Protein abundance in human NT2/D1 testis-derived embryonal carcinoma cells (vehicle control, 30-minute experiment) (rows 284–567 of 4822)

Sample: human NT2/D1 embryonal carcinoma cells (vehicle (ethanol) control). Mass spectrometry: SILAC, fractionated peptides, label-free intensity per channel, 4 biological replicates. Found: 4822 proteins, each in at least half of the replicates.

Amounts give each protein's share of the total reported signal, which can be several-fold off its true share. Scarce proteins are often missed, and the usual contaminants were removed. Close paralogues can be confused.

gene_name	protein_name	amount (ppm)
IPO7	Importin-7	680
ACOT7	Cytosolic acyl coenzyme A thioester hydrolase	680
PPM1H	Protein phosphatase 1H	670
PRMT1	Protein arginine N-methyltransferase 1	670
CRABP2	Cellular retinoic acid-binding protein 2	670
CTPS1	CTP synthase 1	660
ST13/ST13P4/ST13P5	Hsc70-interacting protein	660
H4C1	Histone H4	660
FUBP1	Far upstream element-binding protein 1	660
EIF2S3/EIF2S3B	Eukaryotic translation initiation factor 2 subunit 3	660
NONO	Non-POU domain-containing octamer-binding protein	650
H1-2	Histone H1.2	650
CLIC4	Chloride intracellular channel protein 4	640
MSH6	DNA mismatch repair protein Msh6	640
RPL9	Large ribosomal subunit protein uL6	640
MYL6	Myosin light polypeptide 6	640
GCN1	Stalled ribosome sensor GCN1	630
RPS17	Small ribosomal subunit protein eS17	630
ANXA6	Annexin A6	630
DYNLRB2	Dynein light chain roadblock-type 2	630
RPL11	Large ribosomal subunit protein uL5	620
PGRMC1	Membrane-associated progesterone receptor component 1	620
PRPS1	Ribose-phosphate pyrophosphokinase 1	610
MEX3A	RNA-binding protein MEX3A	610
MAP1B	Microtubule-associated protein 1B	610
RPS28	Small ribosomal subunit protein eS28	610
YWHAH	14-3-3 protein eta	610
HSD17B4	Peroxisomal multifunctional enzyme type 2	610
RBPJ	Recombining binding protein suppressor of hairless	610
SOD1	Superoxide dismutase [Cu-Zn]	610
HSPA1A	Heat shock 70 kDa protein 1A	600
RPL15	Large ribosomal subunit protein eL15	600
MIF	Macrophage migration inhibitory factor	600
YWHAB	14-3-3 protein beta/alpha	600
TUBB3	Tubulin beta-3 chain	600
CANX	Calnexin	590
TLR9	Toll-like receptor 9	580
SRSF7/SWT1	Serine/arginine-rich splicing factor 7	580
RAB11B/RAB11A	Ras-related protein Rab-11B	580
APEX1	DNA repair nuclease/redox regulator APEX1	580
LTA4H	Leukotriene A-4 hydrolase	580
UGP2	UTP--glucose-1-phosphate uridylyltransferase	580
RPL10	Large ribosomal subunit protein uL16	580
HDGF	Hepatoma-derived growth factor	580
HNRNPL	Heterogeneous nuclear ribonucleoprotein L	580
IGF2BP3	Insulin-like growth factor 2 mRNA-binding protein 3	580
SRSF3	Serine/arginine-rich splicing factor 3	580
CKB	Creatine kinase B-type	570
RPS15A	Small ribosomal subunit protein uS8	570
ILF2	Interleukin enhancer-binding factor 2	570
MCM5	DNA replication licensing factor MCM5	570
RPL23	Large ribosomal subunit protein uL14	560
G3BP1	Ras GTPase-activating protein-binding protein 1	560
ATP2A2	Sarcoplasmic/endoplasmic reticulum calcium ATPase 2	550
PRKCSH	Glucosidase 2 subunit beta	550
SUPT16H	FACT complex subunit SPT16	550
RPS26/RPS26P11	Small ribosomal subunit protein eS26	550
NPEPPS	Puromycin-sensitive aminopeptidase	550
ECPAS	Proteasome adapter and scaffold protein ECM29	550
RPL13A	Large ribosomal subunit protein uL13	550
SF3A1	Splicing factor 3A subunit 1	550
COPA	Coatomer subunit alpha	540
DDB1	DNA damage-binding protein 1	530
MAMDC2/GLT1D1	MAM domain-containing protein 2	530
PSMD1	26S proteasome non-ATPase regulatory subunit 1	530
NUTM2G	NUT family member 2G	530
MYH9	Myosin-9	520
RPL28	Large ribosomal subunit protein eL28	520
ENO2	Gamma-enolase	520
CSTB	Cystatin-B	520
ADH5	Alcohol dehydrogenase class-3	520
SRRM2	Serine/arginine repetitive matrix protein 2	520
RPL31	Large ribosomal subunit protein eL31	510
PSMD3	26S proteasome non-ATPase regulatory subunit 3	510
CTTN	Src substrate cortactin	500
RUVBL1	RuvB-like 1	500
EIF3C/EIF3CL	Eukaryotic translation initiation factor 3 subunit C	500
APRT	Adenine phosphoribosyltransferase	500
FXR1	RNA-binding protein FXR1	500
NUCKS1	Nuclear ubiquitous casein and cyclin-dependent kinase substrate 1	500
ACTR3	Actin-related protein 3	500
SSRP1	FACT complex subunit SSRP1	490
RPS19BP1	Active regulator of SIRT1	490
UBAP2L	Ubiquitin-associated protein 2-like	490
TCEA1	Transcription elongation factor A protein 1	490
SND1-IT1	Uncharacterized protein encoded by SND1-IT1	490
RPL26	Large ribosomal subunit protein uL24	490
PSMD11	26S proteasome non-ATPase regulatory subunit 11	490
EIF3I	Eukaryotic translation initiation factor 3 subunit I	490
IMMT	MICOS complex subunit MIC60	490
RPL35A	Large ribosomal subunit protein eL33	490
FDFT1	Squalene synthase	490
DDX1	ATP-dependent RNA helicase DDX1	490
SEPTIN9	Septin-9	490
TAF5/PRSS8	Transcription initiation factor TFIID subunit 5	480
RPS21	Small ribosomal subunit protein eS21	480
IVL	Involucrin	480
EIF3L	Eukaryotic translation initiation factor 3 subunit L	480
PSMC5	26S proteasome regulatory subunit 8	480
RPS27	Small ribosomal subunit protein eS27	470
PRPF8	Pre-mRNA-processing-splicing factor 8	470
ADAM18	Disintegrin and metalloproteinase domain-containing protein 18	470
SLC1A7	Excitatory amino acid transporter 5	470
RBBP7	Histone-binding protein RBBP7	470
VARS1	Valine--tRNA ligase	470
RPS23	Small ribosomal subunit protein uS12	470
UBE2N	Ubiquitin-conjugating enzyme E2 N	470
LAP3	Cytosol aminopeptidase	460
SF3A3	Splicing factor 3A subunit 3	460
RPL17	Large ribosomal subunit protein uL22	460
CALU	Calumenin	460
TUBA1C	Tubulin alpha-1C chain	460
PSMA6	Proteasome subunit alpha type-6	460
MLEC	Malectin	450
PPA1	Inorganic pyrophosphatase	450
RERGL/ZNF487/ZNF791	Ras-related and estrogen-regulated growth inhibitor-like protein	450
PKNOX2/KLF17	Homeobox protein PKNOX2	450
HINT1	Adenosine 5'-monophosphoramidase HINT1	440
NUTF2	Nuclear transport factor 2	440
CNPY2	Protein canopy homolog 2	440
RBM4	RNA-binding protein 4	440
GDF3	Growth/differentiation factor 3	440
CTSD	Cathepsin D	440
ADSS2	Adenylosuccinate synthetase isozyme 2	440
DDX21	Nucleolar RNA helicase 2	430
CAPN1	Calpain-1 catalytic subunit	430
ERP29	Endoplasmic reticulum resident protein 29	430
FARSB	Phenylalanine--tRNA ligase beta subunit	430
RNH1	Ribonuclease inhibitor	430
PSMC2	26S proteasome regulatory subunit 7	430
ACLY	ATP-citrate synthase	430
TALDO1	Transaldolase	420
CHD4	Chromodomain-helicase-DNA-binding protein 4	420
PTMS	Parathymosin	420
MAP4	Microtubule-associated protein 4	420
NCMAP	Noncompact myelin-associated protein	420
H1-5	Histone H1.5	420
H2BC18/H2BC13/H2BC14/…	Histone H2B type 2-F	420
LRRC47	Leucine-rich repeat-containing protein 47	420
EPB41L2	Band 4.1-like protein 2	420
CNDP2	Cytosolic non-specific dipeptidase	420
WASF1/HCFC1R1/CHST2	Actin-binding protein WASF1	410
EIF3G	Eukaryotic translation initiation factor 3 subunit G	410
PSMC1	26S proteasome regulatory subunit 4	410
PDCD6IP	Programmed cell death 6-interacting protein	410
PFAS	Phosphoribosylformylglycinamidine synthase	410
UBE2V1	Ubiquitin-conjugating enzyme E2 variant 1	410
CAPZB	F-actin-capping protein subunit beta	410
PTMA	Prothymosin alpha	410
YBX1	Y-box-binding protein 1	400
U2AF2	Splicing factor U2AF 65 kDa subunit	400
RUVBL2	RuvB-like 2	400
NCAPD2	Condensin complex subunit 1	400
MAT2A	S-adenosylmethionine synthase isoform type-2	400
TP53BP1	TP53-binding protein 1	400
CTSC	Dipeptidyl peptidase 1	400
HDLBP	Vigilin	400
IQCG/PAQR6/SDE2	Dynein regulatory complex protein 9	400
FDPS	Farnesyl pyrophosphate synthase	400
GLG1	Golgi apparatus protein 1	400
AKR1B1	Aldo-keto reductase family 1 member B1	400
ESRP1	Epithelial splicing regulatory protein 1	400
TPT1	Translationally-controlled tumor protein	390
UPF1	Regulator of nonsense transcripts 1	390
SNRPD3	Small nuclear ribonucleoprotein Sm D3	390
RPS24	Small ribosomal subunit protein eS24	390
USO1	General vesicular transport factor p115	390
H2AJ/H2AC14/H2AC12/…	Histone H2A.J	390
ESYT1	Extended synaptotagmin-1	390
DDOST	Dolichyl-diphosphooligosaccharide--protein glycosyltransferase 48 kDa subunit	390
EFTUD2	116 kDa U5 small nuclear ribonucleoprotein component	390
TPO/SMCP/FAM25G/…	Thyroid peroxidase	390
HNRNPAB	Heterogeneous nuclear ribonucleoprotein A/B	380
HSP90AB2P	Putative heat shock protein HSP 90-beta 2	380
ARHGDIA	Rho GDP-dissociation inhibitor 1	380
PSMA1	Proteasome subunit alpha type-1	380
PLIN3	Perilipin-3	380
LGALS8/FAM229A/OR11G2	Galectin-8	380
STRADA/ADAM15	STE20-related kinase adapter protein alpha	380
PSMC4	26S proteasome regulatory subunit 6B	380
CCAR2	Cell cycle and apoptosis regulator protein 2	380
LDHA	L-lactate dehydrogenase A chain	380
LRRC40	Leucine-rich repeat-containing protein 40	380
NUP93	Nuclear pore complex protein Nup93	380
PSMA5	Proteasome subunit alpha type-5	380
KCNK2	Potassium channel subfamily K member 2	380
TOP2A	DNA topoisomerase 2-alpha	380
PSMD7	26S proteasome non-ATPase regulatory subunit 7	380
UBAP2/AARD	Ubiquitin-associated protein 2	380
TPM4	Tropomyosin alpha-4 chain	370
MAPRE1	Microtubule-associated protein RP/EB family member 1	370
DBN1	Drebrin	370
PSME3	Proteasome activator complex subunit 3	370
AP2B1	AP-2 complex subunit beta	370
EME1	Structure-specific endonuclease subunit EME1	370
ADAR	Double-stranded RNA-specific adenosine deaminase	370
PSMA2	Proteasome subunit alpha type-2	370
DNAJC8	DnaJ homolog subfamily C member 8	370
RPL24	Large ribosomal subunit protein eL24	370
HNRNPA0	Heterogeneous nuclear ribonucleoprotein A0	370
SUMO2	Small ubiquitin-related modifier 2	370
FKBP1A	Peptidyl-prolyl cis-trans isomerase FKBP1A	370
SF3B2	Splicing factor 3B subunit 2	370
RPL36	Large ribosomal subunit protein eL36	370
PSMB1	Proteasome subunit beta type-1	360
SEPTIN11	Septin-11	360
ERH	Enhancer of rudimentary homolog	360
DEPDC4/LAT	DEP domain-containing protein 4	360
PAK1	Serine/threonine-protein kinase PAK 1	360
NUMA1	Nuclear mitotic apparatus protein 1	360
COPB1	Coatomer subunit beta	360
TPM1	Tropomyosin alpha-1 chain	360
PSMB6	Proteasome subunit beta type-6	360
PSMA4	Proteasome subunit alpha type-4	360
RBM14	RNA-binding protein 14	360
PSMD4	26S proteasome non-ATPase regulatory subunit 4	360
H3-3A	Histone H3.3	360
DNMT1	DNA (cytosine-5)-methyltransferase 1	360
CNBP	CCHC-type zinc finger nucleic acid binding protein	360
COPB2	Coatomer subunit beta'	350
TPP2	Tripeptidyl-peptidase 2	350
SARNP	SAP domain-containing ribonucleoprotein	350
PSMB5	Proteasome subunit beta type-5	350
GLO1	Lactoylglutathione lyase	350
LTB/PORCN	Lymphotoxin-beta	350
OLA1	Obg-like ATPase 1	350
RAB1B/RAB1C	Ras-related protein Rab-1B	350
SLC3A2	Amino acid transporter heavy chain SLC3A2	350
LRRC59	Leucine-rich repeat-containing protein 59	350
EIF4H	Eukaryotic translation initiation factor 4H	350
RBM8A	RNA-binding protein 8A	340
BRD4/OR2C1/SESN3	Bromodomain-containing protein 4	340
AHSA1	Activator of 90 kDa heat shock protein ATPase homolog 1	340
PSMD13	26S proteasome non-ATPase regulatory subunit 13	340
CAPZA1	F-actin-capping protein subunit alpha-1	340
COTL1	Coactosin-like protein	340
ERC1	ELKS/Rab6-interacting/CAST family member 1	340
RPL22	Large ribosomal subunit protein eL22	340
SMARCC1	SWI/SNF complex subunit SMARCC1	340
FMC1/LUC7L2	Protein FMC1 homolog	340
SNRPD1	Small nuclear ribonucleoprotein Sm D1	340
DNAJA1	DnaJ homolog subfamily A member 1	340
CTNND1	Catenin delta-1	340
PPM1G	Protein phosphatase 1G	330
MGST1	Microsomal glutathione S-transferase 1	330
SLC25A13	Electrogenic aspartate/glutamate antiporter SLC25A13, mitochondrial	330
EIF4A3	Eukaryotic initiation factor 4A-III	330
RPL32	Large ribosomal subunit protein eL32	330
RCN2	Reticulocalbin-2	330
RAD23B	UV excision repair protein RAD23 homolog B	330
CDK1	Cyclin-dependent kinase 1	330
PBDC1	Protein PBDC1	330
PSAP	Prosaposin	330
PPP2CB	Serine/threonine-protein phosphatase 2A catalytic subunit beta isoform	330
S100A11	Protein S100-A11	320
TNKS1BP1	182 kDa tankyrase-1-binding protein	320
NSFL1C	NSFL1 cofactor p47	320
EIF5B	Eukaryotic translation initiation factor 5B	320
NAMPT	Nicotinamide phosphoribosyltransferase	320
PSMC6	26S proteasome regulatory subunit 10B	320
SNRPD2	Small nuclear ribonucleoprotein Sm D2	320
TTLL12	Tubulin--tyrosine ligase-like protein 12	320
PABPN1/BCL2L2	Polyadenylate-binding protein 2	320
GNPDA1/CREM	Glucosamine-6-phosphate deaminase 1	320
GNB2	Guanine nucleotide-binding protein G(I)/G(S)/G(T) subunit beta-2	320
TOP1	DNA topoisomerase 1	310
DHCR24	Delta(24)-sterol reductase	310
PSMC3	26S proteasome regulatory subunit 6A	310
NES	Nestin	310
EIF3D	Eukaryotic translation initiation factor 3 subunit D	310
DDX47	Probable ATP-dependent RNA helicase DDX47	310
OPHN1/ZNF311	Oligophrenin-1	310
EIF2S1	Eukaryotic translation initiation factor 2 subunit 1	310
RPL19	Large ribosomal subunit protein eL19	310
ALDH7A1	Alpha-aminoadipic semialdehyde dehydrogenase	310
RAB6A	Ras-related protein Rab-6A	310
EIF6	Eukaryotic translation initiation factor 6	310
PPT1	Palmitoyl-protein thioesterase 1	310
RCN1	Reticulocalbin-1	310
ACP1	Low molecular weight phosphotyrosine protein phosphatase	310
CHORDC1	Cysteine and histidine-rich domain-containing protein 1	310
PNP	Purine nucleoside phosphorylase	300
RANBP2	E3 SUMO-protein ligase RanBP2	300
SLC16A1	Monocarboxylate transporter 1	300